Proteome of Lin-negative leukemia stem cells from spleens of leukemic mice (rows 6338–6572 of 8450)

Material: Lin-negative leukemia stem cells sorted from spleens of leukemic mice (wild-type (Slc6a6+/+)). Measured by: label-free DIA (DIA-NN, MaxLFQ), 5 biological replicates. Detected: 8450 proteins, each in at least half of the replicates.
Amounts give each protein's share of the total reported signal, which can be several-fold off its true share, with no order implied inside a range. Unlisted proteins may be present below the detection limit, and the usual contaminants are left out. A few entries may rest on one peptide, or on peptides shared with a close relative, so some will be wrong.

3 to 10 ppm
RIKEN cDNA A630001G21 gene (A630001G21Rik)
1-acylglycerol-3-phosphate O-acyltransferase ABHD5 (Abhd5)
Acyl-coenzyme A thioesterase 6 (Acot6)
Actin-related protein 3B (Actr3b)
Zinc finger protein AEBP2 (Aebp2)
Cytosolic carboxypeptidase 1 (Agtpbp1)
Interferon-inducible protein AIM2 (Aim2)
Microtubule organization protein AKNA (Akna)
Aly/REF export factor 2 (Alyref2)
Anaphase-promoting complex subunit 16 (Anapc16)
Ankyrin repeat domain-containing protein 11 (Ankrd11)
AP-5 complex subunit beta-1 (Ap5b1)
Rho GTPase-activating protein 21 (Arhgap21)
Rho GTPase-activating protein 26 (Arhgap26)
ARL14 effector protein (Arl14ep)
Biogenesis of lysosome-related organelles complex 1 subunit 2 (Bloc1s2)
Bridge-like lipid transfer protein family member 2 (Bltp2)
Bisphosphoglycerate mutase (Bpgm)
BTB/POZ domain-containing protein 1 (Btbd1)
C1GALT1-specific chaperone 1 (C1galt1c1)
CDK5 and ABL1 enzyme substrate 2 (Cables2)
Calmodulin-regulated spectrin-associated protein 1 (Camsap1)
Cyclin-T2 (Ccnt2)
Centriolar coiled-coil protein of 110 kDa (Ccp110)
Serine/threonine-protein kinase MRCK gamma (Cdc42bpg)
Cyclin-dependent kinase inhibitor 1B (Cdkn1b)
Cell adhesion molecule CEACAM1 (Ceacam1)
Major centromere autoantigen B (Cenpb)
Centromere protein N (Cenpn)
Centromere protein S (Cenps)
Carboxylesterase 1C (Ces1c)
Chromodomain-helicase-DNA-binding protein 9 (Chd9)
Cytoskeleton-associated protein 2-like (Ckap2l)
Ceroid-lipofuscinosis, neuronal 6 (Cln6)
Coilin (Coil)
Collagen alpha-1(I) chain (Col1a1)
Ceruloplasmin (Cp)
Protein cramped-like (Cramp1)
Rootletin (Crocc)
Macrophage colony-stimulating factor 1 receptor (Csf1r)
Cathepsin O (Ctso)
DNA damage-binding protein 2 (Ddb2)
Differentially expressed in FDCP 8 (Def8)
Dystrophin (Dmd)
DnaJ homolog subfamily A member 4 (Dnaja4)
Histone-lysine N-methyltransferase, H3 lysine-79 specific (Dot1l)
Probable C-mannosyltransferase DPY19L4 (Dpy19l4)
tRNA-uridine aminocarboxypropyltransferase 1 (Dtwd1)
Eosinophil cationic protein 1 (Ear1)
Protein-lysine N-methyltransferase EEF2KMT (Eef2kmt)
Eukaryotic translation initiation factor 4E type 3 (Eif4e3)
Structure-specific endonuclease subunit EME1 (Eme1)
BRCA2-interacting transcriptional repressor EMSY (Emsy)
Gamma-enolase (Eno2)
Enhancer of polycomb homolog 2 (Epc2)
Glutamate-rich 1 (Erich1)
Histone-lysine N-methyltransferase EZH1 (Ezh1)
Protein FAM117B (Fam117b)
F-box only protein 4 (Fbxo4)
FIGNL1-interacting regulator of recombination and mitosis (Firrm)
Peptidyl-prolyl cis-trans isomerase FKBP1B (Fkbp1b)
Choline/ethanolamine transporter FLVCR1 (Flvcr1)
Flavin-containing monooxygenase 5 (Fmo5)
Folliculin-interacting protein 1 (Fnip1)
Gamma-aminobutyric acid receptor-associated protein-like 1 (Gabarapl1)
Galactose mutarotase (Galm)
GATA zinc finger domain-containing protein 1 (Gatad1)
Beta-galactosidase-1-like protein (Glb1l)
Glycosyltransferase 8 domain-containing protein 1 (Glt8d1)
Glycerol-3-phosphate acyltransferase 1, mitochondrial (Gpam)
G patch domain-containing protein 2 (Gpatch2)
Transcription factor IIIA (Gtf3a)
GTP-binding protein 2 (Gtpbp2)
5-taurinomethyluridine-[tRNA] synthase subunit GTPB3, mitochondrial (Gtpbp3)
3-hydroxyanthranilate 3,4-dioxygenase (Haao)
Homocysteine-responsive endoplasmic reticulum-resident ubiquitin-like domain member 2 protein (Herpud2)
Homeobox protein Hox-C4 (Hoxc4)
Heat shock-related 70 kDa protein 2 (Hspa2)
Basement membrane-specific heparan sulfate proteoglycan core protein (Hspg2)
Protein ILRUN (Ilrun)
Inositol hexakisphosphate kinase 1 (Ip6k1)
Iron-responsive element-binding protein 2 (Ireb2)
Integrin alpha-V (Itgav)
Integrin beta-2-like protein (Itgb2l)
Tyrosine-protein kinase JAK2 (Jak2)
KICSTOR subunit 2 (Kics2)
Kinesin-like protein KIF14 (Kif14)
Kinesin light chain 3 (Klc3)
Kelch-like protein 26 (Klhl26)
Kelch-like protein 36 (Klhl36)
Laminin subunit alpha-4 (Lama4)
Lethal(2) giant larvae protein homolog 1 (Llgl1)
Leucine-rich repeat-containing protein 42 (Lrrc42)
Leukotriene B4 receptor 1 (Ltb4r)
Repressor of RNA polymerase III transcription MAF1 homolog (Maf1)
MAGE family member E2 (Magee2)
Mitogen-activated protein kinase kinase kinase kinase 2 (Map4k2)
Mitogen-activated protein kinase 8 (Mapk8)
Mast cell-expressed membrane protein 1 (Mcemp1)
Microcephalin (Mcph1)
Mediator of RNA polymerase II transcription subunit 30 (Med30)
Mediator of RNA polymerase II transcription subunit 8 (Med8)
Methyltransferase-like 27 (Mettl27)
Lactadherin (Mfge8)
[F-actin]-monooxygenase MICAL3 (Mical3)
Protein MIS12 homolog (Mis12)
Protein Mis18-alpha (Mis18a)
E3 ubiquitin-protein ligase makorin-1 (Mkrn1)
Methylmalonic aciduria type A homolog, mitochondrial (Mmaa)
Myeloid cell nuclear differentiation antigen-like protein (Mndal)
Molybdopterin synthase catalytic subunit (Mocs2)
Maestro heat-like repeat-containing protein family member 1 (Mroh1)
Myocardin-related transcription factor B (Mrtfb)
Methionine-R-sulfoxide reductase B3, mitochondrial (Msrb3)
Transcription termination factor 2, mitochondrial (Mterf2)
Mitochondrial ribosome-associated GTPase 2 (Mtg2)
Phosphatidylinositol-3,5-bisphosphate 3-phosphatase MTMR14 (Mtmr14)
Multivesicular body subunit 12B (Mvb12b)
Myc target protein 1 (Myct1)
Deubiquitinase MYSM1 (Mysm1)
N-alpha-acetyltransferase 38, NatC auxiliary subunit (Naa38)
Glutamine-dependent NAD(+) synthetase (Nadsyn1)
Next to BRCA1 gene 1 protein (Nbr1)
Nuclear distribution protein nudE homolog 1 (Nde1)
Sialidase-3 (Neu3)
Nuclear factor of activated T-cells, cytoplasmic 2 (Nfatc2)
tRNA (cytosine(72)-C(5))-methyltransferase NSUN6 (Nsun6)
Protein Mis18-beta (Oip5)
P2X purinoceptor 4 (P2rx4)
ATPase PAAT (Paat)
Pre-B-cell leukemia transcription factor 1 (Pbx1)
PDZ domain-containing protein 11 (Pdzd11)
Plasmanylethanolamine desaturase 1 (Peds1)
E3 ubiquitin-protein ligase pellino homolog 1 (Peli1)
6-phosphofructo-2-kinase/fructose-2,6-bisphosphatase 4 (Pfkfb4)
Polyhomeotic-like protein 3 (Phc3)
PHD finger protein 12 (Phf12)
E3 SUMO-protein ligase PIAS2 (Pias2)
Progesterone immunomodulatory-binding factor 1 (Pibf1)
Phosphatidylinositol N-acetylglucosaminyltransferase subunit A (Piga)
Type 1 phosphatidylinositol 4,5-bisphosphate 4-phosphatase (Pip4p1)
Plastin-3 (Pls3)
DNA polymerase eta (Polh)
PRELI domain-containing protein 1, mitochondrial (Prelid1)
DNA-directed primase/polymerase protein (Primpol)
5'-AMP-activated protein kinase subunit gamma-2 (Prkag2)
Uncharacterized protein C15orf39 homolog (Q3TEI4)
UPF0489 protein C5orf22 homolog (Q8BGC1)
All-trans-retinol 13,14-reductase (Retsat)
E3 ubiquitin-protein ligase RFWD3 (Rfwd3)
DNA-binding protein RFX2 (Rfx2)
Regulatory factor X-associated protein (Rfxap)
Guanine nucleotide exchange factor subunit RIC1 (Ric1)
Regulator of MON1-CCZ1 complex (Rmc1)
E3 ubiquitin-protein ligase RNF10 (Rnf10)
E3 ubiquitin-protein ligase RNF13 (Rnf13)
E3 ubiquitin-protein ligase RNF139 (Rnf139)
E3 ubiquitin-protein ligase RNF14 (Rnf14)
E3 ubiquitin-protein ligase RNF170 (Rnf170)
E3 ubiquitin-protein ligase RNF216 (Rnf216)
Radical S-adenosyl methionine domain-containing protein 1, mitochondrial (Rsad1)
RING finger and SPRY domain-containing protein 1 (Rspry1)
SAC3 domain-containing protein 1 (Sac3d1)
Histone-lysine N-methyltransferase SETD1B (Setd1b)
Single Ig IL-1-related receptor (Sigirr)
SKA complex subunit 1 (Ska1)
SKA complex subunit 3 (Ska3)
Solute carrier family 12 member 9 (Slc12a9)
Sodium-dependent phosphate transporter 1 (Slc20a1)
Solute carrier family 22 member 23 (Slc22a23)
Solute carrier family 23 member 2 (Slc23a2)
Kidney mitochondrial carrier protein 1 (Slc25a30)
CMP-sialic acid transporter (Slc35a1)
UDP-galactose translocator (Slc35a2)
Choline transporter-like protein 1 (Slc44a1)
Sodium/hydrogen exchanger 6 (Slc9a6)
Guanine nucleotide exchange protein SMCR8 (Smcr8)
Gene model 561, (NCBI) (Smim26)
SNARE-associated protein Snapin (Snapin)
Sorbin and SH3 domain-containing protein 1 (Sorbs1)
Sortilin-related receptor (Sorl1)
Sp140 nuclear body protein (Sp140)
Sperm-associated antigen 5 (Spag5)
Protein Spindly (Spdl1)
Protein sprouty homolog 4 (Spry4)
Syntaxin-11 (Stx11)
Synaptojanin-2 (Synj2)
TATA box-binding protein-associated factor RNA polymerase I subunit B (Taf1b)
TBC1 domain family member 7 (Tbc1d7)
Telomeric repeat-binding factor 1 (Terf1)
TGF-beta receptor type-1 (Tgfbr1)
Mitochondrial import inner membrane translocase subunit Tim10 (Timm10)
Talin-2 (Tln2)
Bax inhibitor 1 (Tmbim6)
Protein TMED8 (Tmed8)
Transmembrane protein 18 (Tmem18)
Transmembrane protein 237 (Tmem237)
Transmembrane protein 245 (Tmem245)
Transmembrane protein 263 (Tmem263)
DNA topoisomerase 3-alpha (Top3a)
Tubulin polyglutamylase complex subunit 1 (Tpgs1)
E3 ubiquitin-protein ligase TRIM13 (Trim13)
E3 ubiquitin-protein ligase TRIM35 (Trim35)
Tripartite motif-containing protein 59 (Trim59)
Thyroid receptor-interacting protein 6 (Trip6)
tRNA dimethylallyltransferase (Trit1)
Transient receptor potential cation channel subfamily M member 7 (Trpm7)
18S rRNA aminocarboxypropyltransferase (Tsr3)
Thiosulfate sulfurtransferase/rhodanese-like domain-containing protein 2 (Tstd2)
Terminal uridylyltransferase 4 (Tut4)
Ubiquitin-like protein 7 (Ubl7)
UBX domain-containing protein 8 (Ubxn8)
UDP-glucose 6-dehydrogenase (Ugdh)
Uridine phosphorylase 1 (Upp1)
Guanine nucleotide exchange factor VAV3 (Vav3)
Intermembrane lipid transfer protein VPS13B (Vps13b)
WD repeat-containing protein 41 (Wdr41)
WD repeat, SAM and U-box domain-containing protein 1 (Wdsub1)
Wee1-like protein kinase (Wee1)
Protein wntless homolog (Wls)
WW domain-containing oxidoreductase (Wwox)
DNA repair protein XRCC4 (Xrcc4)
Xylulose kinase (Xylb)
Protein YIPF6 (Yipf6)
Probable splicing factor YJU2B (Yju2b)
Z-DNA-binding protein 1 (Zbp1)
Endoribonuclease ZC3H12A (Zc3h12a)
Zinc finger protein 362 (Zfp362)
5'-3' DNA helicase ZGRF1 (Zgrf1)
Zinc finger matrin-type protein 5 (Zmat5)
Zinc finger protein 24 (Znf24)
Zinc finger protein 445 (Znf445)
Zinc finger protein 608 (Znf608)
Zinc finger protein 655 (Znf655)
Zinc finger SWIM domain-containing protein 8 (Zswim8)